# Caenorhabditis elegans Polyadenylate-binding protein (pab-2)

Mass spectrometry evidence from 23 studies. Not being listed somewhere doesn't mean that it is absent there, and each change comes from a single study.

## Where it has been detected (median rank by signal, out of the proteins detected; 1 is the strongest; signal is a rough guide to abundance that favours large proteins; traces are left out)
• whole animal	#640 of 5000 (3 studies, 530 to 1100)
• adult worm	#460 of 2100 (1 study)
• young adult	#800 of 5200 (2 studies, 480 to 1100)
• larva	#840 of 3300 (1 study)
• embryo	#700 of 1900 (1 study)
• L4 larva	#680 of 1700 (1 study)
• intestine	#780 of 2100 (1 study)
• whole organism	#1100 of 4100 (6 studies, 320 to 1200)
• whole body	#1200 of 5100 (4 studies, 1100 to 1300)
• dauer larva	#1200 of 3100 (1 study)

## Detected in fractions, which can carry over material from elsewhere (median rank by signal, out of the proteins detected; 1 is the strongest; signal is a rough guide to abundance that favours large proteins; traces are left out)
• whole-animal lysate, insoluble fraction	#670 of 2700 (1 study)
• whole animal, insoluble fraction	#860 of 3900 (1 study)
• whole-animal lysate, soluble fraction	#1100 of 4000 (1 study)

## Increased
• L3 larvae (exiting dauer) vs dauer larvae — whole daf-2(e1370) mutant Caenorhabditis elegans larvae — 2.4-fold (n=3)
• day 6 vs day 0, wild type — insoluble protein aggregates from Caenorhabditis elegans — 1.9-fold (n=3)

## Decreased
• day 15 vs day 1 of adulthood, wild type — whole adult C. elegans worms — 2.6-fold (n=4)

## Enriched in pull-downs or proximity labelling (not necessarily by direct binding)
• GS::RPM-1 (wild-type or ligase-dead) pull-down vs GS::GFP pull-down — mixed-stage Caenorhabditis elegans whole-animal lysates, GS-tag affinity purifications — 12-fold (n=6)
• UV-crosslinked vs non-crosslinked oligo(dT) capture, wild type — oligo(dT) pull-downs from young adult wild-type Caenorhabditis elegans worms — 13-fold (n=2)

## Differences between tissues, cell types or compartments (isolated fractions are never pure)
• gonad vs intestine, single-worm tissue — Caenorhabditis elegans — 39-fold lower (n=6)
• gonad vs intestine, tissue pooled from five worms — Caenorhabditis elegans — 12-fold lower (n=4)
• gonad vs intestine — Caenorhabditis elegans — 13-fold lower (n=3)